Oryza sativa indole-3-glycerol-phosphate synthase (OSJNBa0016O02.9)

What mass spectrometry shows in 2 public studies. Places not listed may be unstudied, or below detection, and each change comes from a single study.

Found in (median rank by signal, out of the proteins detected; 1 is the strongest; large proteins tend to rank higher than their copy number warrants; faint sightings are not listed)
- seed  no. 790 of 6000 (1 study)
- leaf  no. 2400 of 7700 (2 studies, 2100 to 2600)

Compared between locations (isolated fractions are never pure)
- seed vs leaf — Oryza sativa — 5.1x higher (n=3)